Title: cdr2 – Mitosis inducer protein kinase cdr2, Schizosaccharomyces pombe

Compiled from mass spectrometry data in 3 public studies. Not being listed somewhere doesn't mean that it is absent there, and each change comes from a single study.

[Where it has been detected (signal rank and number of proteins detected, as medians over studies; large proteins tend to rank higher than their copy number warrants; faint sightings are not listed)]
cultured cells  #2400 of 3600 (1 study)

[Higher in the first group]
fission yeast p41-nmt1:slp1 cells grown in EMM | thiamine (4 h, slp1 repression) vs 0 h | 1.6-fold (n=4)
Schizosaccharomyces pombe whole-cell lysates | phosphate-free medium for 8 h vs before starvation | 1.4-fold